# Vitis vinifera T-complex protein 1 subunit zeta 1 (VIT_14s0006g03200)

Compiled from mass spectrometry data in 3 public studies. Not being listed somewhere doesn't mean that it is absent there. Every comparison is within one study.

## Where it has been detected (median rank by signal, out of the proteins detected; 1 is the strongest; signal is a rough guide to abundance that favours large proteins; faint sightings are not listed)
  berry skin  rank 250 of 1000 (1 study)
  berry skin (Vitis vinifera with Vitis berlandieri with Vitis riparia)  rank 250 of 1000 (1 study)
  berry mesocarp  rank 330 of 1400 (1 study)
  berry skin (Vitis vinifera with Vitis labrusca)  rank 260 of 820 (1 study)
  young leaf (Vitis vinifera with Grapevine red blotch virus)  rank 740 of 2400 (1 study)
  leaf (Vitis vinifera with Grapevine red blotch virus)  rank 830 of 3000 (1 study)
  leaf  rank 860 of 2900 (1 study)
  young leaf  rank 840 of 2400 (1 study)
  leaf petiole (Vitis vinifera with Grapevine red blotch virus)  rank 1400 of 4000 (1 study)
  leaf petiole  rank 1700 of 3900 (1 study)

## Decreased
  veraison vs pre-veraison [berry mesocarp of Niagara Rosada grapevine]: 1.9× (n=3)
  post-veraison vs pre-veraison [berry mesocarp of Niagara Rosada grapevine]: 3× (n=3)